**IGFBP2 (Insulin-like growth factor-binding protein 2) in Sus scrofa**

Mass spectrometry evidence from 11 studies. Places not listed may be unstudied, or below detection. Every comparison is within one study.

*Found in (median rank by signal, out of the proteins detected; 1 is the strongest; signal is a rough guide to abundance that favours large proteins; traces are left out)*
cerebrospinal fluid; no. 71 of 740 (1 study)
WSL cells; no. 460 of 3600 (1 study)
blood plasma; no. 250 of 1000 (1 study)
blood serum; no. 190 of 320 (1 study)
adenohypophysis; no. 890 of 2600 (1 study)
granulosa cells; no. 1200 of 3700 (2 studies, 870 to 1600)
pancreatic ductal organoids; no. 2400 of 8300 (1 study)
longissimus dorsi muscle; no. 3000 of 5100 (1 study)
pancreas; no. 4100 of 6000 (1 study)

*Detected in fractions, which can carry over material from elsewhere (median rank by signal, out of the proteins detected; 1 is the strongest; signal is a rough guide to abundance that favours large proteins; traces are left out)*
blood plasma, depleted of abundant proteins; no. 240 of 1100 (1 study)